Title: Escherichia coli K-12 membrane vesicles, sucrose gradient fraction 7 (rows 1–198 of 1987)

Total membrane vesicles from Escherichia coli K-12 MG1655 in exponential growth were separated by sucrose density gradient centrifugation. The outer membrane, rich in lipopolysaccharide and beta-barrel proteins, is denser than the inner membrane and settles lower. This is the seventh fraction from the top.

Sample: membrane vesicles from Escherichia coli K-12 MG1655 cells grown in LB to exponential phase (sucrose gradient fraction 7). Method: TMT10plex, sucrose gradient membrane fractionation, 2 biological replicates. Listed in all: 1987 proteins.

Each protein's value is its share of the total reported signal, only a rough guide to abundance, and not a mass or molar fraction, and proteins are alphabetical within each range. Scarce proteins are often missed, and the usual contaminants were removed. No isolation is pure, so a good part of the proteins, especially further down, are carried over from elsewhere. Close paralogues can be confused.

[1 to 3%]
{"Gene name": "bamA", "Name": "Outer membrane protein assembly factor BamA"}
{"Gene name": "lpp", "Name": "Major outer membrane lipoprotein Lpp"}
{"Gene name": "ompA", "Name": "Outer membrane protein A"}
{"Gene name": "ompC", "Name": "Outer membrane porin C"}
{"Gene name": "ompF", "Name": "Outer membrane porin F"}

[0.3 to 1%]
{"Gene": "acrA", "Description": "Multidrug efflux pump subunit AcrA"}
{"Gene": "acrB", "Description": "Multidrug efflux pump subunit AcrB"}
{"Gene": "atpA", "Description": "ATP synthase subunit alpha"}
{"Gene": "atpD", "Description": "ATP synthase subunit beta"}
{"Gene": "bamB", "Description": "Outer membrane protein assembly factor BamB"}
{"Gene": "btuB", "Description": "Vitamin B12 transporter BtuB"}
{"Gene": "clpB", "Description": "Chaperone protein ClpB"}
{"Gene": "fdoG", "Description": "Formate dehydrogenase-O major subunit"}
{"Gene": "fecA", "Description": "Fe(3+) dicitrate transport protein FecA"}
{"Gene": "fhuA", "Description": "Ferrichrome outer membrane transporter/phage receptor"}
{"Gene": "ftsH", "Description": "ATP-dependent zinc metalloprotease FtsH"}
{"Gene": "glyS", "Description": "Glycine--tRNA ligase beta subunit"}
{"Gene": "hflK", "Description": "Modulator of FtsH protease HflK"}
{"Gene": "lptD", "Description": "LPS-assembly protein LptD"}
{"Gene": "manX", "Description": "PTS system mannose-specific EIIAB component"}
{"Gene": "mukB", "Description": "Chromosome partition protein MukB"}
{"Gene": "narG", "Description": "Respiratory nitrate reductase 1 alpha chain"}
{"Gene": "ndh", "Description": "Type II NADH:quinone oxidoreductase"}
{"Gene": "ompT", "Description": "Protease 7"}
{"Gene": "ompX", "Description": "Outer membrane protein X"}
{"Gene": "pal", "Description": "Peptidoglycan-associated lipoprotein"}
{"Gene": "ppiD", "Description": "Periplasmic chaperone PpiD"}
{"Gene": "rplE", "Description": "Large ribosomal subunit protein uL5"}
{"Gene": "rpoB", "Description": "DNA-directed RNA polymerase subunit beta"}
{"Gene": "rpoC", "Description": "DNA-directed RNA polymerase subunit beta'"}
{"Gene": "rpsA", "Description": "Small ribosomal subunit protein bS1"}
{"Gene": "rpsB", "Description": "Small ribosomal subunit protein uS2"}
{"Gene": "rpsC", "Description": "Small ribosomal subunit protein uS3"}
{"Gene": "secD", "Description": "Protein translocase subunit SecD"}
{"Gene": "tnaA", "Description": "Tryptophanase"}
{"Gene": "tolC", "Description": "Outer membrane protein TolC"}
{"Gene": "tufA", "Description": "Elongation factor Tu 1"}

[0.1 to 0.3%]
{"Gene": "aas", "Name": "Bifunctional protein Aas"}
{"Gene": "accC", "Name": "Biotin carboxylase"}
{"Gene": "aceA", "Name": "Isocitrate lyase"}
{"Gene": "acnB", "Name": "Aconitate hydratase B"}
{"Gene": "adhE", "Name": "Bifunctional aldehyde-alcohol dehydrogenase AdhE"}
{"Gene": "alaS", "Name": "Alanine--tRNA ligase"}
{"Gene": "arcB", "Name": "Aerobic respiration control sensor protein ArcB"}
{"Gene": "atpF", "Name": "ATP synthase subunit b"}
{"Gene": "atpG", "Name": "ATP synthase gamma chain"}
{"Gene": "bamC", "Name": "Outer membrane protein assembly factor BamC"}
{"Gene": "bamD", "Name": "Outer membrane protein assembly factor BamD"}
{"Gene": "borD", "Name": "Prophage lipoprotein Bor homolog"}
{"Gene": "btsT", "Name": "Pyruvate/proton symporter BtsT"}
{"Gene": "clpA", "Name": "ATP-dependent Clp protease ATP-binding subunit ClpA"}
{"Gene": "clpX", "Name": "ATP-dependent Clp protease ATP-binding subunit ClpX"}
{"Gene": "cydA", "Name": "Cytochrome bd-I ubiquinol oxidase subunit 1"}
{"Gene": "cyoA", "Name": "Cytochrome bo(3) ubiquinol oxidase subunit 2"}
{"Gene": "cyoB", "Name": "Cytochrome bo(3) ubiquinol oxidase subunit 1"}
{"Gene": "dacA", "Name": "D-alanyl-D-alanine carboxypeptidase DacA"}
{"Gene": "dacC", "Name": "D-alanyl-D-alanine carboxypeptidase DacC"}
{"Gene": "damX", "Name": "Cell division protein DamX"}
{"Gene": "deaD", "Name": "ATP-dependent RNA helicase DeaD"}
{"Gene": "degP", "Name": "Periplasmic serine endoprotease DegP"}
{"Gene": "der", "Name": "GTPase Der"}
{"Gene": "dmsA", "Name": "Dimethyl sulfoxide reductase DmsA"}
{"Gene": "dnaK", "Name": "Chaperone protein DnaK"}
{"Gene": "dolP", "Name": "Outer membrane lipoprotein DolP"}
{"Gene": "dps", "Name": "DNA protection during starvation protein"}
{"Gene": "emrA", "Name": "Multidrug export protein EmrA"}
{"Gene": "eptC", "Name": "Phosphoethanolamine transferase EptC"}
{"Gene": "ettA", "Name": "Energy-dependent translational throttle protein EttA"}
{"Gene": "fadL", "Name": "Long-chain fatty acid transport protein"}
{"Gene": "fdnG", "Name": "Formate dehydrogenase, nitrate-inducible, major subunit"}
{"Gene": "ffh", "Name": "Signal recognition particle protein"}
{"Gene": "fiu", "Name": "Catecholate siderophore receptor Fiu"}
{"Gene": "frdA", "Name": "Fumarate reductase flavoprotein subunit"}
{"Gene": "fruA", "Name": "PTS system fructose-specific EIIB'BC component"}
{"Gene": "fruB", "Name": "Multiphosphoryl transfer protein"}
{"Gene": "ftsI", "Name": "Peptidoglycan D,D-transpeptidase FtsI"}
{"Gene": "ftsY", "Name": "Signal recognition particle receptor FtsY"}
{"Gene": "ftsZ", "Name": "Cell division protein FtsZ"}
{"Gene": "fusA", "Name": "Elongation factor G"}
{"Gene": "gatZ", "Name": "D-tagatose-1,6-bisphosphate aldolase subunit GatZ"}
{"Gene": "gcd", "Name": "Quinoprotein glucose dehydrogenase"}
{"Gene": "glpD", "Name": "Aerobic glycerol-3-phosphate dehydrogenase"}
{"Gene": "glpK", "Name": "Glycerol kinase"}
{"Gene": "glpT", "Name": "Glycerol-3-phosphate transporter"}
{"Gene": "groEL", "Name": "Chaperonin GroEL"}
{"Gene": "gyrB", "Name": "DNA gyrase subunit B"}
{"Gene": "hflC", "Name": "Modulator of FtsH protease HflC"}
{"Gene": "hldE", "Name": "Bifunctional protein HldE"}
{"Gene": "htpG", "Name": "Chaperone protein HtpG"}
{"Gene": "infB", "Name": "Translation initiation factor IF-2"}
{"Gene": "kbp", "Name": "Potassium binding protein Kbp"}
{"Gene": "lamB", "Name": "Maltoporin"}
{"Gene": "lepA", "Name": "Elongation factor 4"}
{"Gene": "letB", "Name": "Lipophilic envelope-spanning tunnel protein B"}
{"Gene": "lolB", "Name": "Outer-membrane lipoprotein LolB"}
{"Gene": "lon", "Name": "Lon protease"}
{"Gene": "lpoA", "Name": "Penicillin-binding protein activator LpoA"}
{"Gene": "lptE", "Name": "LPS-assembly lipoprotein LptE"}
{"Gene": "malK", "Name": "Maltose/maltodextrin import ATP-binding protein MalK"}
{"Gene": "manZ", "Name": "PTS system mannose-specific EIID component"}
{"Gene": "mdoB", "Name": "Phosphoglycerol transferase I"}
{"Gene": "mdoH", "Name": "Glucans biosynthesis glucosyltransferase H"}
{"Gene": "mdtE", "Name": "Multidrug resistance protein MdtE"}
{"Gene": "metQ", "Name": "D-methionine-binding lipoprotein MetQ"}
{"Gene": "mfd", "Name": "Transcription-repair-coupling factor"}
{"Gene": "mglA", "Name": "Galactose/methyl galactoside import ATP-binding protein MglA"}
{"Gene": "mgtA", "Name": "Magnesium-transporting ATPase, P-type 1"}
{"Gene": "minD", "Name": "Septum site-determining protein MinD"}
{"Gene": "mltG", "Name": "Endolytic murein transglycosylase"}
{"Gene": "mrcA", "Name": "Penicillin-binding protein 1A"}
{"Gene": "mrcB", "Name": "Penicillin-binding protein 1B"}
{"Gene": "mrdA", "Name": "Peptidoglycan D,D-transpeptidase MrdA"}
{"Gene": "mreB", "Name": "Cell shape-determining protein MreB"}
{"Gene": "msbA", "Name": "ATP-dependent lipid A-core flippase"}
{"Gene": "mscK", "Name": "Mechanosensitive channel MscK"}
{"Gene": "narH", "Name": "Respiratory nitrate reductase 1 beta chain"}
{"Gene": "nirB", "Name": "Nitrite reductase (NADH) large subunit"}
{"Gene": "nrdA", "Name": "Ribonucleoside-diphosphate reductase 1 subunit alpha"}
{"Gene": "nuoC", "Name": "NADH-quinone oxidoreductase subunit C/D"}
{"Gene": "nuoG", "Name": "NADH-quinone oxidoreductase subunit G"}
{"Gene": "nuoI", "Name": "NADH-quinone oxidoreductase subunit I"}
{"Gene": "oppD", "Name": "Oligopeptide transport ATP-binding protein OppD"}
{"Gene": "oppF", "Name": "Oligopeptide transport ATP-binding protein OppF"}
{"Gene": "osmE", "Name": "Osmotically-inducible putative lipoprotein OsmE"}
{"Gene": "pflB", "Name": "Formate acetyltransferase 1"}
{"Gene": "plsB", "Name": "Glycerol-3-phosphate acyltransferase"}
{"Gene": "pnp", "Name": "Polyribonucleotide nucleotidyltransferase"}
{"Gene": "pntA", "Name": "NAD(P) transhydrogenase subunit alpha"}
{"Gene": "potA", "Name": "Spermidine/putrescine import ATP-binding protein PotA"}
{"Gene": "pqiB", "Name": "Intermembrane transport protein PqiB"}
{"Gene": "pqqU", "Name": "Pyrroloquinoline quinone transporter"}
{"Gene": "prc", "Name": "Tail-specific protease"}
{"Gene": "pta", "Name": "Phosphate acetyltransferase"}
{"Gene": "ptsG", "Name": "PTS system glucose-specific EIICB component"}
{"Gene": "ptsI", "Name": "Phosphoenolpyruvate-protein phosphotransferase"}
{"Gene": "purA", "Name": "Adenylosuccinate synthetase"}
{"Gene": "purB", "Name": "Adenylosuccinate lyase"}
{"Gene": "pyrD", "Name": "Dihydroorotate dehydrogenase (quinone)"}
{"Gene": "pyrG", "Name": "CTP synthase"}
{"Gene": "rapA", "Name": "RNA polymerase-associated protein RapA"}
{"Gene": "rbsA", "Name": "Ribose import ATP-binding protein RbsA"}
{"Gene": "rcsD", "Name": "Phosphotransferase RcsD"}
{"Gene": "recA", "Name": "Protein RecA"}
{"Gene": "rhlB", "Name": "ATP-dependent RNA helicase RhlB"}
{"Gene": "rho", "Name": "Transcription termination factor Rho"}
{"Gene": "rne", "Name": "Ribonuclease E"}
{"Gene": "rplA", "Name": "Large ribosomal subunit protein uL1"}
{"Gene": "rplC", "Name": "Large ribosomal subunit protein uL3"}
{"Gene": "rplD", "Name": "Large ribosomal subunit protein uL4"}
{"Gene": "rplF", "Name": "Large ribosomal subunit protein uL6"}
{"Gene": "rplJ", "Name": "Large ribosomal subunit protein uL10"}
{"Gene": "rplM", "Name": "Large ribosomal subunit protein uL13"}
{"Gene": "rplO", "Name": "Large ribosomal subunit protein uL15"}
{"Gene": "rplT", "Name": "Large ribosomal subunit protein bL20"}
{"Gene": "rplV", "Name": "Large ribosomal subunit protein uL22"}
{"Gene": "rpmB", "Name": "Large ribosomal subunit protein bL28"}
{"Gene": "rpmC", "Name": "Large ribosomal subunit protein uL29"}
{"Gene": "rpoD", "Name": "RNA polymerase sigma factor RpoD"}
{"Gene": "rpsD", "Name": "Small ribosomal subunit protein uS4"}
{"Gene": "rpsE", "Name": "Small ribosomal subunit protein uS5"}
{"Gene": "rpsG", "Name": "Small ribosomal subunit protein uS7"}
{"Gene": "rpsJ", "Name": "Small ribosomal subunit protein uS10"}
{"Gene": "sdaB", "Name": "L-serine dehydratase 2"}
{"Gene": "sdaC", "Name": "Serine transporter SdaC"}
{"Gene": "sdhA", "Name": "Succinate dehydrogenase flavoprotein subunit"}
{"Gene": "sdhB", "Name": "Succinate dehydrogenase iron-sulfur subunit"}
{"Gene": "secA", "Name": "Protein translocase subunit SecA"}
{"Gene": "secY", "Name": "Protein translocase subunit SecY"}
{"Gene": "slyB", "Name": "Outer membrane lipoprotein SlyB"}
{"Gene": "sohB", "Name": "Probable protease SohB"}
{"Gene": "speA", "Name": "Biosynthetic arginine decarboxylase"}
{"Gene": "sppA", "Name": "Protease 4"}
{"Gene": "tamA", "Name": "Translocation and assembly module subunit TamA"}
{"Gene": "tamB", "Name": "Translocation and assembly module subunit TamB"}
{"Gene": "tdcB", "Name": "L-threonine dehydratase catabolic TdcB"}
{"Gene": "thrA", "Name": "Bifunctional aspartokinase/homoserine dehydrogenase 1"}
{"Gene": "tig", "Name": "Trigger factor"}
{"Gene": "tmaR", "Name": "Pole-localizer protein TmaR"}
{"Gene": "tolA", "Name": "Tol-Pal system protein TolA"}
{"Gene": "treB", "Name": "PTS system trehalose-specific EIIBC component"}
{"Gene": "tsf", "Name": "Elongation factor Ts"}
{"Gene": "tsx", "Name": "Nucleoside-specific channel-forming protein Tsx"}
{"Gene": "TYPA", "Name": "GTP-binding protein TypA/BipA"}
{"Gene": "uup", "Name": "ATP-binding protein Uup"}
{"Gene": "wbbI", "Name": "Beta-1,6-galactofuranosyltransferase WbbI"}
{"Gene": "wzzB", "Name": "Chain length determinant protein"}
{"Gene": "wzzE", "Name": "ECA polysaccharide chain length modulation protein"}
{"Gene": "yadG", "Name": "Uncharacterized ABC transporter ATP-binding protein YadG"}
{"Gene": "yajC", "Name": "Sec translocon accessory complex subunit YajC"}
{"Gene": "yajG", "Name": "Uncharacterized lipoprotein YajG"}
{"Gene": "ybhC", "Name": "Putative acyl-CoA thioester hydrolase YbhC"}
{"Gene": "ydcL", "Name": "Uncharacterized lipoprotein YdcL"}
{"Gene": "ydgA", "Name": "Protein YdgA"}
{"Gene": "yfgM", "Name": "Ancillary SecYEG translocon subunit"}
{"Gene": "yfhM", "Name": "Alpha-2-macroglobulin"}
{"Gene": "yidC", "Name": "Membrane protein insertase YidC"}
{"Gene": "zapG", "Name": "Z-ring associated protein G"}
{"Gene": "zntA", "Name": "Zinc/cadmium/lead-transporting P-type ATPase"}

Outer membrane proteins lead: OmpA, Lpp, BamA, OmpC, OmpF, OmpT, the TonB-dependent receptors FhuA and FecA, LptD and TolC. Elongation factor Tu and ribosomal proteins also appear, reflecting large cytoplasmic assemblies that sediment into dense fractions.